TurboID-RNF10 proximity labelling compared with a TurboID-eGFP control in human HEK293 Flp-In cells

RNF10 is a RING-type E3 ubiquitin ligase. Here it was fused to TurboID, an engineered biotin ligase that tags proteins near the bait during a 60-minute biotin pulse. HEK293 Flp-In cells carrying a doxycycline-inducible TurboID-RNF10 fusion were induced for 24 hours, and biotinylated proteins were enriched on streptavidin beads. The control was cells expressing TurboID fused to eGFP, induced for only 6 hours so that their TurboID level was lower, closer to that of the bait; this tests how an expression-matched control captures nonspecific background labelling.

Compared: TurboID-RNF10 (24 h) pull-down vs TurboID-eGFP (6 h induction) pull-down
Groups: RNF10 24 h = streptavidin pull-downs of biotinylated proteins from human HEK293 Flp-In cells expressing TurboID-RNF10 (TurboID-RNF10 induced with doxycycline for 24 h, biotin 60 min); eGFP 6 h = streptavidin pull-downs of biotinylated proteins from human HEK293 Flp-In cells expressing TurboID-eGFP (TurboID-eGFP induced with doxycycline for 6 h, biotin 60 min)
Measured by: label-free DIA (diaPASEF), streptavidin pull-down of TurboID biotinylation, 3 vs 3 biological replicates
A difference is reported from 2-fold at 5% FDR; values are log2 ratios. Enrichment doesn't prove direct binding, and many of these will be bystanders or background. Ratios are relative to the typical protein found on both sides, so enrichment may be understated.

Of 3784 proteins tested, 188 were enriched.

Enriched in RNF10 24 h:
RNF10: +10.5, q=9e-05; RIOK3: +3.9, q=0.0001; USP34: +3.8, q=0.0002; UBE2D2/UBE2D3: +3.6, q=0.003; USP9X: +3.6, q=0.0001; FKBP3: +3.1, q=0.01; TRIM26: +3.1, q=0.005; DGKZ: +3.0, q=0.02; LARP1B: +2.9, q=0.004; FAM83G: +2.8, q=0.02.
KPNA3: +2.7, q=0.0003; PTPMT1: +2.7, q=0.02; IPO8: +2.6, q=0.002; SIRT1: +2.6, q=0.0002; HAUS4: +2.6, q=0.006; IPO7: +2.5, q=0.0002; CRYBG1: +2.5, q=0.002; SLC25A12: +2.4, q=0.03; ZSWIM8: +2.4, q=0.005; MYO1C: +2.4, q=0.002.
NAP1L1: +2.4, q=0.0001; HAUS3: +2.4, q=0.0001; YTHDF1: +2.4, q=0.01; MRPS14: +2.4, q=0.01; ATP7B: +2.3, q=0.03; TIAM1: +2.3, q=0.05; XRN1: +2.3, q=0.0001; NAP1L4: +2.3, q=0.0007; SMG5: +2.3, q=0.04; TNPO1: +2.3, q=0.0002.
IPO9: +2.3, q=0.001; IFT172: +2.2, q=0.001; TIMM44: +2.2, q=0.002; DAP3: +2.2, q=0.006; SERBP1: +2.2, q=0.0003; TDRD3: +2.2, q=0.004; TOP3B: +2.2, q=0.02; YTHDF3: +2.1, q=0.0008; IDH3B: +2.1, q=0.02; HAUS5: +2.1, q=0.002.
TRMT10C: +2.1, q=0.01; EIF5: +2.0, q=0.0008; GTPBP1: +2.0, q=0.03; NOL9: +2.0, q=0.03; MRPS31: +2.0, q=0.001; MPHOSPH10: +2.0, q=0.03; MRPL37: +2.0, q=0.03; PIBF1: +1.9, q=0.01; MRPS5: +1.9, q=0.004; LSM14B: +1.9, q=0.006.
MYCBP: +1.9, q=0.02; PDAP1: +1.9, q=0.003; MRPS33: +1.9, q=0.009; KIF3A: +1.9, q=0.01; HAUS7: +1.8, q=0.003; PTBP3: +1.8, q=0.03; SH3GLB2: +1.8, q=0.006; DRG1: +1.8, q=0.0008; OTUD4: +1.8, q=0.002; LMF2: +1.8, q=0.02.
HAUS6: +1.8, q=0.0005; DMTN: +1.8, q=0.04; HAUS1: +1.8, q=0.0003; DHX57: +1.8, q=0.01; IBTK: +1.7, q=0.008; HAUS2: +1.7, q=0.003; BTF3: +1.7, q=0.04; MRPS25: +1.7, q=0.02; IQCB1: +1.7, q=0.02; HAUS8: +1.7, q=0.0005.
GKAP1: +1.7, q=0.02; MRPS23: +1.7, q=0.002; CCDC138: +1.7, q=0.002; G3BP1: +1.7, q=0.0004; MRPS9: +1.7, q=0.02; EIF4G2: +1.7, q=0.0005; G3BP2: +1.6, q=0.008; PDLIM7: +1.6, q=0.02; FBXO5: +1.6, q=0.02; DIS3L: +1.6, q=0.02.
CAPRIN1: +1.6, q=0.001; PPP2R5D: +1.6, q=0.004; USP10: +1.6, q=0.0008; CCDC43: +1.6, q=0.01; FOCAD: +1.6, q=0.04; MRPL47: +1.6, q=0.01; IFT74: +1.6, q=0.04; TCF25: +1.6, q=0.04; MRPS2: +1.6, q=0.009; HDLBP: +1.5, q=0.0004.
DDX24: +1.5, q=0.006; UPF1: +1.5, q=0.0002; MRPS22: +1.5, q=0.01; ZFR: +1.5, q=0.005; ZNF622: +1.5, q=0.04; PUM3: +1.5, q=0.03; BAIAP2: +1.5, q=0.04; PEG10: +1.5, q=0.001; BABAM1: +1.5, q=0.006; MRPL41: +1.5, q=0.04.
ZC3H15: +1.5, q=0.005; MRPS28: +1.5, q=0.005; LARP4B: +1.5, q=0.005; AFG3L2: +1.4, q=0.01; UPF2: +1.4, q=0.03; PYM1: +1.4, q=0.03; KRI1: +1.4, q=0.04; LARP1: +1.4, q=0.0008; SENP3: +1.4, q=0.04; PRRC2A: +1.4, q=0.008.
MYO1D: +1.4, q=0.008; KRT8: +1.4, q=0.003; CPNE3: +1.4, q=0.03; IARS2: +1.4, q=0.006; CCNA2: +1.4, q=0.04; WDR75: +1.4, q=0.01; YTHDC2: +1.4, q=0.005; MRPS11: +1.4, q=0.02; UBAP2L: +1.4, q=0.007; GIGYF2: +1.4, q=0.003.
PATL1: +1.4, q=0.001; ZCCHC3: +1.4, q=0.005; UBAP2: +1.4, q=0.01; PRDX4: +1.4, q=0.02; BRAP: +1.4, q=0.02; YTHDF2: +1.3, q=0.006; ZC3H7A: +1.3, q=0.01; ANKHD1: +1.3, q=0.003; NMT1: +1.3, q=0.01; MRPS21: +1.3, q=0.03.
ASCC3: +1.3, q=0.0005; ASCC1: +1.3, q=0.001; ZNF598: +1.3, q=0.005; MRPS15: +1.3, q=0.02; TXLNG: +1.3, q=0.005; ASCC2: +1.3, q=0.01; GLE1: +1.2, q=0.03; EIF3J: +1.2, q=0.03; EIF3D: +1.2, q=0.004; MACO1: +1.2, q=0.05.
LSG1: +1.2, q=0.005; FUBP3: +1.2, q=0.002; NEMP1: +1.2, q=0.04; UPF3B: +1.2, q=0.03; TRIP4: +1.2, q=0.004; FXR2: +1.2, q=0.01; ABRAXAS2: +1.2, q=0.007; BCR: +1.2, q=0.003; MRPS34: +1.2, q=0.03; ANKRD28: +1.2, q=0.002.
PPP6R1: +1.2, q=0.008; CYC1: +1.2, q=0.03; DDX56: +1.2, q=0.02; USP16: +1.2, q=0.007; GNL3L: +1.2, q=0.03; STRAP: +1.2, q=0.002; HNRNPAB: +1.2, q=0.007; HNRNPA0: +1.2, q=0.005; ARHGEF2: +1.2, q=0.02; BLTP3A: +1.2, q=0.01.
SSX2IP: +1.1, q=0.04; MRPS26: +1.1, q=0.01; CCNB1: +1.1, q=0.02; BRCC3: +1.1, q=0.005; CDC23: +1.1, q=0.05; AHCYL2: +1.1, q=0.05; BABAM2: +1.1, q=0.01; MYO1B: +1.1, q=0.005; EIF2A: +1.1, q=0.009; HNRNPUL2: +1.1, q=0.005.
MAGED2: +1.1, q=0.03; KRR1: +1.1, q=0.03; UBE2I: +1.1, q=0.02; SRP54: +1.1, q=0.002; NUFIP2: +1.1, q=0.03; ANKRD52: +1.1, q=0.003; SRP72: +1.1, q=0.005; MYBBP1A: +1.1, q=0.007; CSDE1: +1.0, q=0.003; EIF3H: +1.0, q=0.004.
LARP4: +1.0, q=0.02; NSA2: +1.0, q=0.04; PCBP2: +1.0, q=0.02; NOC2L: +1.0, q=0.02; EIF2B3: +1.0, q=0.03; LTV1: +1.0, q=0.02; SYNCRIP: +1.0, q=0.02; EIF3K: +1.0, q=0.02.

The UBE2D2/UBE2D3 E2 conjugating enzymes, the usual partners of RING ligases, rank near the top alongside the deubiquitinases USP9X and USP34. The importins KPNA3, IPO7 and IPO8 and the mRNA decay factors UPF1, SMG5 and XRN1 are also enriched, at lower ranks. RNF10 itself leads because it is part of the TurboID fusion bait. Proximity labelling records nearness to the bait within the labelling window, so enriched proteins are not necessarily direct binders.